## Endocannabinoids and N-acylethanolamines in venous plasma of non-pregnant adult sheep

Venous plasma from non-pregnant ewes kept at low altitude served as controls in a study of chronic high-altitude hypoxia. A targeted panel quantified endocannabinoids such as anandamide and 2-arachidonoylglycerol, related monoacylglycerols and N-acylethanolamines, and N-acylglycines, lipid signalling molecules built from fatty acids of different chain length and saturation.

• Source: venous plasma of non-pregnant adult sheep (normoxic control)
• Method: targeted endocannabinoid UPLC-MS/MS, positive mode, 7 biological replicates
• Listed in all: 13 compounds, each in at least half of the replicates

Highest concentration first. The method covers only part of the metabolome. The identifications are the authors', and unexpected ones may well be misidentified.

| rank | name |
| --- | --- |
| 1 | NAE 18:0 |
| 2 | MG 18:1 |
| 3 | MG 18:2 |
| 4 | NAGly 18:1 |
| 5 | NAE 18:1 |
| 6 | MG 20:4 |
| 7 | NAE 18:2 |
| 8 | NAE 22:4 |
| 9 | NAE 22:6 |
| 10 | NAGly 20:4 |
| 11 | NAE 18:3 |
| 12 | NAE 20:4 |
| 13 | NAE 20:3 |

Stearoylethanolamide (NAE 18:0) is the most abundant analyte, followed by phenylethylamine and the monoacylglycerols of oleic and linoleic acid, while anandamide (NAE 20:4) ranks near the bottom. 2-Arachidonoylglycerol (MG 20:4) is far more plentiful than anandamide, as is usual in plasma, though monoacylglycerols can isomerise or form after sampling.